Phosphomannomutase (noeK) in Rhizobium favelukesii

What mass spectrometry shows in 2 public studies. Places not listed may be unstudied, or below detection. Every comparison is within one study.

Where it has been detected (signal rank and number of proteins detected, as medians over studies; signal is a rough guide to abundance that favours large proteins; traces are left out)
- cultured cells  #540 of 3300 (1 study)

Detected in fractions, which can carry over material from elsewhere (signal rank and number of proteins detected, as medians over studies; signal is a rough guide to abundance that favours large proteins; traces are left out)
- cultured cells, cytosol  #260 of 1800 (1 study)
- cultured cells, membranes  #710 of 2800 (1 study)